## Microfibrillar-associated protein 1 (mfap-1) in Caenorhabditis elegans

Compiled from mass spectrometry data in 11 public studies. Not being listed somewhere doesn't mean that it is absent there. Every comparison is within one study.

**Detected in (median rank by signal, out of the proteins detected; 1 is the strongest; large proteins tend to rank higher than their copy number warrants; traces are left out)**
* gonad; no. 1800 of 2700 (1 study)
* whole organism; no. 2900 of 5200 (2 studies, 2800 to 3000)
* whole body; no. 3200 of 5200 (4 studies, 1300 to 4300)
* whole animal; no. 3300 of 5200 (2 studies, 2800 to 3800)
* young adult; no. 3800 of 5400 (1 study)

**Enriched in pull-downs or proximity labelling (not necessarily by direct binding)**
* streptavidin pull-downs of biotinylated proteins from whole Caenorhabditis elegans animals | DAF-16::TurboID pull-down vs control line pull-down, wild-type background | quantified only in DAF-16 wild type (n=3)
* streptavidin pull-downs of biotinylated proteins from whole Caenorhabditis elegans animals | DAF-16::TurboID pull-down in daf-2(e1370) vs control line pull-down | quantified only in DAF-16 daf-2 (n=3)
* oligo(dT) pull-downs from young adult wild-type Caenorhabditis elegans worms | UV-crosslinked vs non-crosslinked oligo(dT) capture, wild type | quantified only in WT crosslinked (n=2)
* oligo(dT) pull-downs from young adult vhl-1(ok161) mutant Caenorhabditis elegans worms | UV-crosslinked vs non-crosslinked oligo(dT) capture, vhl-1(ok161) mutant | quantified only in vhl-1 crosslinked (n=2)